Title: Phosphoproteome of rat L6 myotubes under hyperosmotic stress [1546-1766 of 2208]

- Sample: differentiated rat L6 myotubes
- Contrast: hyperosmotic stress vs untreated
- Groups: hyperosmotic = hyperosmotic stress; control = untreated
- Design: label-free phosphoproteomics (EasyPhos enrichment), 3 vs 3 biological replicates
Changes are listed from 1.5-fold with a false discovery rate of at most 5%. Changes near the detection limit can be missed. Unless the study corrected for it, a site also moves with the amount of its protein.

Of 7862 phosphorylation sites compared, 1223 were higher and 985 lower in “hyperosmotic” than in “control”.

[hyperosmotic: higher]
- Serine/threonine-protein kinase (Ulk1 S450) [D3ZMG0] | 2.2x, 3/3 agree, q=0.004
- Protein NDRG2 (Ndrg2 S332) [Q8VBU2] | 2.2x, 3/3 agree, q=0.01
- PPFIA binding protein 2 (Ppfibp2 S328) [G3V9H6] | 2.2x, 3/3 agree, q=0.03
- Autophagy related 2B (Atg2b S280) [F1MAF8] | 2.2x, 3/3 agree, q=0.04
- Eukaryotic translation initiation factor 4B (Eif4b S422) [Q5RKG9] | 2.2x, 3/3 agree, q=0.005
- Angiomotin (Amot S694) [D4A9Q2] | 2.2x, 3/3 agree, q=0.01
- LIM domain 7 (Lmo7 S657) [A0A0G2K8R3] | 2.2x, 3/3 agree, q=0.01
- Zinc finger protein 106 (Zfp106 S874) [A0A0G2K2F8] | 2.2x, 3/3 agree, q=0.01
- LIM domain 7 (Lmo7 S1045) [A0A0G2K8R3] | 2.2x, 3/3 agree, q=0.02
- SLIT-ROBO Rho GTPase-activating protein 1 (Srgap1 S1029) [F1M287] | 2.2x, 3/3 agree, q=0.02
- BCL9 like (Bcl9l S963) [D4A0D9] | 2.2x, 3/3 agree, q=0.008
- Eukaryotic translation initiation factor 5 (Eif5 S417) [Q07205] | 2.2x, 3/3 agree, q=0.03
- N-alpha-acetyltransferase 80 (Naa80 S284) [A0A0G2JV35] | 2.2x, 2/2 agree, q=0.04
- KLF transcription factor 4 (Klf4 S250) [Q923V7] | 2.2x, 3/3 agree, q=0.03
- DENN domain-containing protein 5A (Dennd5a S193) [G3V7Q0] | 2.2x, 3/3 agree, q=0.01
- non-specific serine/threonine protein kinase (Nuak1 S444) [D3ZQN8] | 2.2x, 2/2 agree, q=0.04
- Calmodulin-regulated spectrin-associated protein 2 (Camsap2 S450) [D4AEC2] | 2.2x, 3/3 agree, q=0.007
- La ribonucleoprotein 1, translational regulator (Larp1 S683) [F1M062] | 2.2x, 3/3 agree, q=0.01
- Protein Smaug homolog 1 (Samd4a S67) [B5DF21] | 2.2x, 3/3 agree, q=0.02
- Cytoplasmic dynein 1 light intermediate chain 2 (Dync1li2 S429) [Q62698] | 2.2x, 3/3 agree, q=0.006
- Phosphatidate cytidylyltransferase 2 (Cds2 S32) [Q91XU8] | 2.2x, 3/3 agree, q=0.01
- Centrosomal protein 131 (Cep131 S304) [D4AEL8] | 2.2x, 3/3 agree, q=0.04
- E3 ubiquitin-protein ligase (Hectd1 S1571) [D3ZLS5] | 2.2x, 3/3 agree, q=0.01
- Caveolae-associated protein 1 (Cavin1 T304) [P85125] | 2.2x, 3/3 agree, q=0.02
- Mediator of RNA polymerase II transcription subunit 1 (Med1 S1193) [D3ZRN2] | 2.1x, 3/3 agree, q=0.009
- Double PHD fingers 2 (Dpf2 S142) [G3V8U3] | 2.1x, 3/3 agree, q=0.03
- Voltage-dependent L-type calcium channel subunit beta-1 (Cacnb1 S47) [P54283] | 2.1x, 3/3 agree, q=0.02
- S100a13 S32 [D3ZTB5] | 2.1x, 3/3 agree, q=0.02
- La ribonucleoprotein 1, translational regulator (Larp1 S353) [F1M062] | 2.1x, 3/3 agree, q=0.01
- Solute carrier family 12 member 2 (Slc12a2 S73) [E9PTX9] | 2.1x, 3/3 agree, q=0.01
- Heterogeneous nuclear ribonucleoproteins A2/B1 (Hnrnpa2b1 S212) [A7VJC2] | 2.1x, 3/3 agree, q=0.03
- Swi5-dependent recombination DNA repair protein 1 homolog (Sfr1 S73) [Q6TXG9] | 2.1x, 3/3 agree, q=0.03
- Family with sequence similarity 171, member A2 (Fam171a2 S773) [D3ZT47] | 2.1x, 3/3 agree, q=0.03
- Protein NDRG2 (Ndrg2 S338) [Q8VBU2] | 2.1x, 3/3 agree, q=0.01
- Pre-B-cell leukemia transcription factor-interacting protein 1 (Pbxip1 S132) [A2VD12] | 2.1x, 3/3 agree, q=0.009
- Xin actin-binding repeat containing 1 (Xirp1 S505) [D4ABA9] | 2.1x, 3/3 agree, q=0.006
- Microtubule-associated protein 1A (Map1a S1163) [P34926] | 2.1x, 3/3 agree, q=0.006
- Ribosomal RNA processing 1 (Rrp1 S382) [Q5M9F3] | 2.1x, 3/3 agree, q=0.009
- A-kinase anchor protein 6 (Akap6 S1323) [Q9WVC7] | 2.1x, 3/3 agree, q=0.03
- Coronin-7 (Coro7 S462) [O35828] | 2.1x, 3/3 agree, q=0.02
- MIA SH3 domain ER export factor 2 (Mia2 S649) [D3ZVL1] | 2.1x, 3/3 agree, q=0.01
- Nucleophosmin (Npm1 S225) [P13084] | 2.1x, 3/3 agree, q=0.01
- Parathymosin (Ptms S5) [P04550] | 2.1x, 3/3 agree, q=0.01
- Microtubule-associated protein 1A (Map1a S611) [P34926] | 2.1x, 3/3 agree, q=0.006
- Breast cancer anti-estrogen resistance protein 3 homolog (Bcar3 S375) [D3ZAZ5] | 2.1x, 3/3 agree, q=0.03
- Tight junction protein ZO-1 (Tjp1 S215) [A0A0G2K2P5] | 2.1x, 3/3 agree, q=0.02
- C-Jun-amino-terminal kinase-interacting protein 4 (Spag9 S245) [E9PSJ4] | 2.1x, 3/3 agree, q=0.02
- Rab11 family-interacting protein 5 (Rab11fip5 S345) [A0A0G2K1W1] | 2.1x, 3/3 agree, q=0.03
- Cysteine and glycine-rich protein 1 (Csrp1 S192) [P47875] | 2.1x, 3/3 agree, q=0.03
- Nuclear cap-binding protein subunit 1 (Ncbp1 S22) [Q56A27] | 2.1x, 2/2 agree, q=0.02
- RNA-binding protein 3 (Rbm3 S137) [Q925G0] | 2.1x, 3/3 agree, q=0.01
- Protein cordon-bleu (Cobl S291) [D3ZUI5] | 2.1x, 2/2 agree, q=0.03
- E3 SUMO-protein ligase RanBP2 (Ranbp2 S2403) [D4A054] | 2.1x, 3/3 agree, q=0.009
- LIM domain and actin-binding protein 1 (Lima1 S344) [F1LR10] | 2.1x, 3/3 agree, q=0.02
- RNA helicase (Ddx3x S606) [A0A0G2K719] | 2.1x, 3/3 agree, q=0.01
- Bifunctional glutamate/proline--tRNA ligase (Eprs1 S973) [Q6TXE9] | 2.1x, 3/3 agree, q=0.02
- Transmembrane protein 94 (Tmem94 S444) [F1LUG5] | 2.1x, 3/3 agree, q=0.04
- RNA binding motif protein 26 (Rbm26 S626) [D3ZRC3] | 2.1x, 3/3 agree, q=0.01
- Actin-binding LIM protein 1 (Ablim1 S136) [A0A0G2JW01] | 2.1x, 3/3 agree, q=0.005
- Calpastatin (Cast S75) [P27321] | 2.1x, 2/2 agree, q=0.04
- SMCR8-C9orf72 complex subunit (Smcr8 S488) [D3ZJR6] | 2.1x, 3/3 agree, q=0.006
- FERM, ARHGEF and pleckstrin domain-containing protein 2 (Farp2 S340 and/or S344) [D3ZFK8] | 2.1x, 2/2 agree, q=0.01
- Rho GTPase activating protein 32 (Arhgap32 S870) [F1MAK3] | 2.1x, 3/3 agree, q=0.03
- C-Jun-amino-terminal kinase-interacting protein 4 (Spag9 T244) [E9PSJ4] | 2.1x, 3/3 agree, q=0.03
- CAP-Gly domain-containing linker protein 1 (Clip1 S192) [Q9JK25] | 2.1x, 3/3 agree, q=0.01
- Tetratricopeptide repeat domain 7B (Ttc7b S420) [F1LUY5] | 2.1x, 3/3 agree, q=0.003
- cyclin-dependent kinase (Cdk6 S319) [F1MA87] | 2.1x, 3/3 agree, q=0.02
- GRB10 interacting GYF protein 2 (Gigyf2 S26) [A0A096MKC0] | 2.1x, 3/3 agree, q=0.01
- Cyclic AMP-responsive element-binding protein 1 (Creb1 S326) [P15337] | 2.1x, 2/2 agree, q=0.04
- T-complex protein 1 subunit gamma (Cct3 S252) [Q6P502] | 2.1x, 3/3 agree, q=0.02
- Nuclear factor 1 (Nfix S341) [F2Z3R4] | 2.1x, 3/3 agree, q=0.02
- Cap-specific mRNA (nucleoside-2'-O-)-methyltransferase 1 (Cmtr1 S27) [Q5U2Z5] | 2.1x, 3/3 agree, q=0.003
- Golgi brefeldin A resistant guanine nucleotide exchange factor 1 (Gbf1 S1775) [A0A0G2K3N1] | 2.1x, 3/3 agree, q=0.005
- Y-box-binding protein 1 (Ybx1/Ybx3 S100) [P62961] | 2.1x, 3/3 agree, q=0.01
- Probable helicase with zinc finger domain (Helz S1760) [D4ADZ6] | 2.1x, 3/3 agree, q=0.01
- Annexin A1 (Anxa1 S37) [P07150] | 2.1x, 3/3 agree, q=0.02
- Heterogeneous nuclear ribonucleoprotein L-like (Hnrnpll S36) [D4A3E1] | 2.1x, 3/3 agree, q=0.03
- WIZ zinc finger (Wiz S445) [D3ZQQ2] | 2.1x, 3/3 agree, q=0.03
- AHNAK nucleoprotein (Ahnak S5172) [A0A0G2JUA5] | 2.1x, 3/3 agree, q=0.02
- SEC24 homolog B, COPII coat complex component (Sec24b S7) [D3ZW15] | 2.1x, 2/2 agree, q=0.01
- AT hook, DNA binding motif, containing 1 (Ahdc1 S1390) [D4A5R3] | 2.1x, 3/3 agree, q=0.02
- AT hook, DNA binding motif, containing 1 (Ahdc1 S1394) [D4A5R3] | 2.1x, 3/3 agree, q=0.02
- Rho GTPase activating protein 28 (Arhgap28 S3) [A0A0G2JWW2] | 2.1x, 3/3 agree, q=0.02
- Rho GTPase activating protein 28 (Arhgap28 S6) [A0A0G2JWW2] | 2.1x, 3/3 agree, q=0.02
- Rock1 S1102 [D3ZN37] | 2.1x, 3/3 agree, q=0.03
- Rock1 S1105 [D3ZN37] | 2.1x, 3/3 agree, q=0.03
- Inverted formin-2 (Inf2 S1197) [E9PT22] | 2.1x, 3/3 agree, q=0.02
- MAPK-interacting and spindle-stabilizing protein-like (Mapk1ip1l S2) [D3ZNX9] | 2x, 3/3 agree, q=0.05
- Torsin-1A-interacting protein 2 (Tor1aip2 S104) [Q6P752] | 2x, 3/3 agree, q=0.02
- Ahnak2 S4622 [F1LUD3] | 2x, 3/3 agree, q=0.007
- Receptor expression-enhancing protein 4 (Reep4 S152) [Q4QQW1] | 2x, 3/3 agree, q=0.02
- Nascent polypeptide associated complex subunit alpha (Naca S345) [M0R9L0] | 2x, 3/3 agree, q=0.01
- Map3k3 S166 [B5DF98] | 2x, 3/3 agree, q=0.03
- BCL6, transcription repressor (Bcl6 S334) [B2GUV8] | 2x, 3/3 agree, q=0.02
- Ring finger protein 113A1 (Rnf113a1 S6) [Q5PPN1] | 2x, 3/3 agree, q=0.03
- Pumilio RNA-binding family member 2 (Pum2 S588) [D3ZQL8] | 2x, 3/3 agree, q=0.04
- RING-type E3 ubiquitin transferase (Topors S911 and/or S913) [D3ZZE0] | 2x, 3/3 agree, q=0.03
- Protein PAT1 homolog 1 (Patl1 S184) [B5DF93] | 2x, 3/3 agree, q=0.02
- Protein PAT1 homolog 1 (Patl1 S179) [B5DF93] | 2x, 3/3 agree, q=0.02
- non-specific serine/threonine protein kinase (Map4k4 S700) [A0A0G2K7W4] | 2x, 3/3 agree, q=0.04
- TBC1 domain family, member 22B (Tbc1d22b S94) [A0A0G2JWM9] | 2x, 3/3 agree, q=0.02
- Protein smoothened (Smo S774 and/or S777) [P97698] | 2x, 3/3 agree, q=0.01
- GRB10 interacting GYF protein 2 (Gigyf2 S30) [A0A096MKC0] | 2x, 3/3 agree, q=0.01
- C-Jun-amino-terminal kinase-interacting protein 4 (Spag9 S363 and/or T365) [A0A0G2K6E8] | 2x, 3/3 agree, q=0.02
- Copper-transporting ATPase 1 (Atp7a S1427) [P70705] | 2x, 3/3 agree, q=0.02
- Rabenosyn, RAB effector (Rbsn S214) [D3ZL11] | 2x, 3/3 agree, q=0.01
- Acyl-CoA-binding protein (Dbi S2) [P11030] | 2x, 3/3 agree, q=0.02
- Adenomatous polyposis coli protein (Apc S1862) [P70478] | 2x, 3/3 agree, q=0.009
- RNA uridylyltransferase (Tut7 S705) [D3ZKR9] | 2x, 3/3 agree, q=0.02
- Vacuolar fusion protein MON1 homolog (Mon1a S10) [B1WC06] | 2x, 2/2 agree, q=0.04

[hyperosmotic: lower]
- Mast2 S980 [D3ZAR2] | 1.8x, 3/3 agree, q=0.03
- PTPRF interacting protein alpha 1 (Ppfia1 S239) [D3ZZ81] | 1.8x, 3/3 agree, q=0.02
- PDZ domain-containing protein 2 (Pdzd2 S891 and/or S895) [Q9QZR8] | 1.8x, 3/3 agree, q=0.009
- PTPRF interacting protein alpha 1 (Ppfia1 S242) [D3ZZ81] | 1.8x, 3/3 agree, q=0.02
- EH domain binding protein 1-like 1 (Ehbp1l1 S893) [A0A0G2K6R8] | 1.8x, 3/3 agree, q=0.01
- GATOR1 complex protein DEPDC5 (Depdc5 S383) [D4A362] | 1.8x, 3/3 agree, q=0.04
- Serine/arginine-rich splicing factor 1 (Srsf1 S199) [D4A9L2] | 1.8x, 3/3 agree, q=0.01
- Gamma-aminobutyric acid type B receptor subunit 2 (Gabbr2 S775) [O88871] | 1.8x, 3/3 agree, q=0.05
- Nonsense-mediated mRNA decay factor SMG9 (Smg9 S53) [Q5PQS6] | 1.8x, 3/3 agree, q=0.02
- Serine/arginine repetitive matrix protein 1 (Srrm1 S463) [B2RYB3] | 1.8x, 3/3 agree, q=0.03
- Adaptor protein, phosphotyrosine interacting with PH domain and leucine zipper 1 (Appl1 S365) [D3ZWA8] | 1.8x, 3/3 agree, q=0.01
- Small ubiquitin-related modifier 1 (Sumo1 S2) [Q5I0H3] | 1.8x, 3/3 agree, q=0.05
- Serine/arginine repetitive matrix 2 (Srrm2 T840) [A0A0G2K2M9] | 1.8x, 3/3 agree, q=0.01
- Trans-Golgi network integral membrane protein TGN38 (Ttgn1 S234 and/or S235) [P19814] | 1.8x, 3/3 agree, q=0.04
- Mitochondrial dynamics protein MID51 (Mief1 S55) [Q5XIS8] | 1.8x, 3/3 agree, q=0.006
- Proline-rich coiled-coil 2B (Prrc2b S222) [D3ZZ51] | 1.8x, 3/3 agree, q=0.01
- Tetratricopeptide repeat domain 7B (Ttc7b S369) [F1LUY5] | 1.8x, 3/3 agree, q=0.01
- DDHD domain containing 1 (Ddhd1 S710) [Q3ZAU5] | 1.8x, 3/3 agree, q=0.02
- DDHD domain containing 1 (Ddhd1 S706) [Q3ZAU5] | 1.8x, 3/3 agree, q=0.02
- PHD finger protein 12 (Phf12 S134) [F1LM99] | 1.8x, 3/3 agree, q=0.03
- PHD finger protein 12 (Phf12 S131) [F1LM99] | 1.8x, 3/3 agree, q=0.03
- Protein GOLM2 (Golm2 S365 and/or S373) [D3ZW58] | 1.8x, 3/3 agree, q=0.01
- Caspase-12 (Casp12 S90) [Q920D5] | 1.8x, 3/3 agree, q=0.03
- Caspase-12 (Casp12 S85) [Q920D5] | 1.8x, 3/3 agree, q=0.03
- Zinc finger CCCH domain-containing protein 18 (Zc3h18 S851) [Q6TQE1] | 1.8x, 3/3 agree, q=0.01
- Golgin A3 (Golga3 S341) [A0A0G2K5A4] | 1.8x, 3/3 agree, q=0.007
- Calcium/calmodulin-dependent protein kinase type II subunit alpha (Camk2a/Camk2d T286) [P11275] | 1.8x, 3/3 agree, q=0.01
- Pleckstrin homology-like domain family B member 1 (Phldb1 S37) [Q63312] | 1.8x, 3/3 agree, q=0.01
- Rho GTPase activating protein 31 (Arhgap31 T615) [D4A987] | 1.8x, 3/3 agree, q=0.01
- Rho GTPase activating protein 31 (Arhgap31 S619) [D4A987] | 1.8x, 3/3 agree, q=0.01
- NHS-like 1 (Nhsl1 S1361 and/or S1363) [A0A0G2JZL4] | 1.8x, 3/3 agree, q=0.02
- Serine/arginine repetitive matrix protein 1 (Srrm1 S741) [B2RYB3] | 1.8x, 3/3 agree, q=0.009
- Stonin-1 (Ston1 S215) [F1MAC6] | 1.8x, 3/3 agree, q=0.02
- Interferon regulatory factor 2 binding protein 1 (Irf2bp1 S384) [D4AAZ8] | 1.8x, 3/3 agree, q=0.04
- Rho GTPase-activating protein 12 (Arhgap12 T229 and/or S238) [A0A0G2K1Z2] | 1.8x, 3/3 agree, q=0.04
- Splicing factor 3B subunit 1 (Sf3b1 T326) [G3V7T6] | 1.8x, 3/3 agree, q=0.01
- Tripartite motif-containing protein 2 (Trim2 S424) [D3ZQG6] | 1.8x, 3/3 agree, q=0.02
- Nucleosome assembly protein 1-like 4 (Nap1l4 T51) [Q5U2Z3] | 1.8x, 2/2 agree, q=0.02
- GATA zinc finger domain containing 2B (Gatad2b S129) [Q4V8E1] | 1.8x, 3/3 agree, q=0.02
- Zinc finger and BTB domain-containing protein 44 (Zbtb44 S165) [Q3SWU4] | 1.8x, 3/3 agree, q=0.02
- GRC5 (Phf2 S756) [F1LWX5] | 1.8x, 3/3 agree, q=0.02
- Anillin (Anln S463) [M0RDG0] | 1.8x, 3/3 agree, q=0.01
- Sodium bicarbonate cotransporter 3 (Slc4a7 S314) [Q9R1N3] | 1.8x, 3/3 agree, q=0.02
- TOX high mobility group box family member 4 (Tox4 T180) [Q99PM1] | 1.8x, 2/2 agree, q=0.04
- Triple functional domain protein (Trio S2513) [F1M0Z1] | 1.8x, 2/2 agree, q=0.05
- Dedicator of cytokinesis 7 (Dock7 S900) [A0A0G2K3H2] | 1.8x, 3/3 agree, q=0.01
- Eukaryotic translation initiation factor 4E nuclear import factor 1 (Eif4enif1 T769) [D4ACF1] | 1.8x, 3/3 agree, q=0.03
- Serine/threonine/tyrosine interacting like 2 (Styxl2 S427) [D3ZRM0] | 1.8x, 3/3 agree, q=0.03
- Dihydropyrimidinase-related protein 2 (Dpysl2 S522) [P47942] | 1.8x, 2/2 agree, q=0.02
- Eukaryotic translation initiation factor 3 subunit C (Eif3c S11) [B5DFC8] | 1.8x, 3/3 agree, q=0.03
- Serine/arginine repetitive matrix 2 (Srrm2 S1501) [A0A0G2K2M9] | 1.8x, 3/3 agree, q=0.04
- Arf-GAP domain and FG repeat-containing protein 1 (Agfg1 S181) [Q4KLH5] | 1.8x, 3/3 agree, q=0.02
- Serine/threonine-protein kinase (Ulk1 S713) [D3ZMG0] | 1.8x, 3/3 agree, q=0.01
- CLIP-associating protein 2 (Clasp2 S336) [Q99JD4] | 1.8x, 2/2 agree, q=0.04
- Serine and arginine rich splicing factor 11 (Srsf11 S477) [A0A0G2QC38] | 1.8x, 3/3 agree, q=0.02
- CDC42 effector protein 4 (Cdc42ep4 S306) [B1WC33] | 1.8x, 3/3 agree, q=0.03
- Serine/arginine repetitive matrix 2 (Srrm2 S971) [A0A0G2K2M9] | 1.8x, 3/3 agree, q=0.03
- Cell cycle progression 1 (Ccpg1 S183) [D4AE99] | 1.8x, 3/3 agree, q=0.02
- Cell cycle progression 1 (Ccpg1 S185) [D4AE99] | 1.8x, 3/3 agree, q=0.02
- Serine/arginine repetitive matrix 2 (Srrm2 S828) [A0A0G2K2M9] | 1.7x, 3/3 agree, q=0.01
- NHS actin remodeling regulator (Nhs S695) [A0A0G2JXJ0] | 1.7x, 3/3 agree, q=0.04
- Zinc finger and BTB domain containing 21 (Zbtb21 T459) [D3ZVF2] | 1.7x, 3/3 agree, q=0.03
- Mast2 S977 [D3ZAR2] | 1.7x, 3/3 agree, q=0.03
- Unconventional myosin-XVIIIa (Myo18a S83) [D3ZFD0] | 1.7x, 3/3 agree, q=0.04
- Neuron navigator 2 (Nav2 S1864) [A0A0G2K833] | 1.7x, 3/3 agree, q=0.03
- Serine/arginine repetitive matrix 2 (Srrm2 S1153) [A0A0G2K2M9] | 1.7x, 3/3 agree, q=0.02
- Ral GTPase-activating protein subunit beta (Ralgapb S359) [P86410] | 1.7x, 3/3 agree, q=0.02
- Septin-9 (Septin9 T125) [Q9QZR6] | 1.7x, 3/3 agree, q=0.01
- Splicing factor 3B subunit 1 (Sf3b1 T328) [G3V7T6] | 1.7x, 3/3 agree, q=0.01
- Translocation protein SEC63 homolog (Sec63 S502) [D4A2Z6] | 1.7x, 3/3 agree, q=0.04
- Methionine aminopeptidase 2 (Metap2 S63) [P38062] | 1.7x, 3/3 agree, q=0.02
- DNA topoisomerase 2-alpha (Top2a S1387) [P41516] | 1.7x, 3/3 agree, q=0.02
- Pyridoxal-dependent decarboxylase domain-containing protein 1 (Pdxdc1 S571) [A0A0G2K7V9] | 1.7x, 3/3 agree, q=0.02
- LRRGT00011 (Phf14 S505) [Q6TXI8] | 1.7x, 3/3 agree, q=0.02
- Unconventional myosin-XVIIIa (Myo18a S728) [D3ZFD0] | 1.7x, 3/3 agree, q=0.03
- Arf-GAP domain and FG repeat-containing protein 1 (Agfg1 T177) [Q4KLH5] | 1.7x, 3/3 agree, q=0.01
- Myosin-10 (Myh10 S1952) [Q9JLT0] | 1.7x, 3/3 agree, q=0.01
- DNA helicase (Mcm2 S13) [D3ZP96] | 1.7x, 3/3 agree, q=0.03
- CREB regulated transcription coactivator 3 (Crtc3 S62) [A0A0G2K1A6] | 1.7x, 3/3 agree, q=0.04
- Arf-GAP with coiled-coil, ANK repeat and PH domain-containing protein (Acap3 S118 and/or S121) [D4A346] | 1.7x, 3/3 agree, q=0.02
- Gamma-aminobutyric acid type B receptor subunit 2 (Gabbr2 S778) [O88871] | 1.7x, 3/3 agree, q=0.03
- AHNAK nucleoprotein (Ahnak S5010) [A0A0G2JUA5] | 1.7x, 3/3 agree, q=0.03
- Signal-induced proliferation-associated 1-like protein 1 (Sipa1l1 S1572) [O35412] | 1.7x, 3/3 agree, q=0.04
- Palmitoyltransferase ZDHHC5 (Zdhhc5 S432) [Q2THW7] | 1.7x, 3/3 agree, q=0.03
- Mitochondrial dynamics protein MID51 (Mief1 S59) [Q5XIS8] | 1.7x, 3/3 agree, q=0.008
- Proline-rich coiled-coil 2B (Prrc2b S1152) [D3ZZ51] | 1.7x, 3/3 agree, q=0.01
- Synaptopodin 2-like (Synpo2l S178) [D3ZZ68] | 1.7x, 3/3 agree, q=0.02
- FACT complex subunit SSRP1 (Ssrp1 S662) [Q04931] | 1.7x, 3/3 agree, q=0.02
- Signal-induced proliferation-associated 1-like protein 1 (Sipa1l1 S1729) [O35412] | 1.7x, 2/2 agree, q=0.03
- PPFIA binding protein 1 (Ppfibp1 S477) [A0A0G2K781] | 1.7x, 3/3 agree, q=0.02
- Leucine-rich repeat and fibronectin type III domain-containing protein 1 (Lrfn1 S641) [P0C7J6] | 1.7x, 3/3 agree, q=0.02
- Leucine-rich repeat and fibronectin type III domain-containing protein 1 (Lrfn1 S644) [P0C7J6] | 1.7x, 3/3 agree, q=0.02
- Sister chromatid cohesion protein PDS5 homolog B (Pds5b T1369) [Q6TRW4] | 1.7x, 3/3 agree, q=0.02
- Rho guanine nucleotide exchange factor 11 (Arhgef11 S268 and/or S272) [Q9ES67] | 1.7x, 3/3 agree, q=0.01
- Protein chibby homolog 1 (Cby1 S26) [Q8K4I6] | 1.7x, 3/3 agree, q=0.02
- SMCR8-C9orf72 complex subunit (Smcr8 S470) [D3ZJR6] | 1.7x, 3/3 agree, q=0.03
- GLI family zinc finger 3 (Gli3 S622) [A0A0G2JZ17] | 1.7x, 3/3 agree, q=0.02
- 60S ribosomal export protein NMD3 (Nmd3 T470) [F7ERL4] | 1.7x, 3/3 agree, q=0.03
- Regulator of G-protein signaling 12 (Rgs12 S850) [O08774] | 1.7x, 3/3 agree, q=0.05
- LRRGT00098 (Arhgap5 S1218) [Q6TUE6] | 1.7x, 3/3 agree, q=0.05
- Neuron navigator 2 (Nav2 S790) [A0A0G2K833] | 1.7x, 3/3 agree, q=0.02
- MAP/microtubule affinity-regulating kinase 3 (Mark3 S383) [Q8VHF0] | 1.7x, 3/3 agree, q=0.04
- MAP/microtubule affinity-regulating kinase 3 (Mark3 S380) [Q8VHF0] | 1.7x, 3/3 agree, q=0.04
- Centrosomal protein 131 (Cep131 S142) [D4AEL8] | 1.7x, 3/3 agree, q=0.02
- CLIP-associating protein 2 (Clasp2 S513 and/or S518) [Q99JD4] | 1.7x, 3/3 agree, q=0.03
- Bromo adjacent homology domain containing 1 (Bahd1 S105) [D3ZHT3] | 1.7x, 3/3 agree, q=0.01
- Bromo adjacent homology domain containing 1 (Bahd1 S101) [D3ZHT3] | 1.7x, 3/3 agree, q=0.01
- Intersectin-1 (Itsn1 S334) [Q9WVE9] | 1.7x, 3/3 agree, q=0.03
- Microtubule-associated protein 1B (Map1b S1418) [P15205] | 1.7x, 3/3 agree, q=0.03
- Sorting nexin (Snx18 S196) [D3ZZ38] | 1.7x, 3/3 agree, q=0.04
- LEM domain containing 2 (Lemd2 S306) [Q4KM57] | 1.7x, 3/3 agree, q=0.03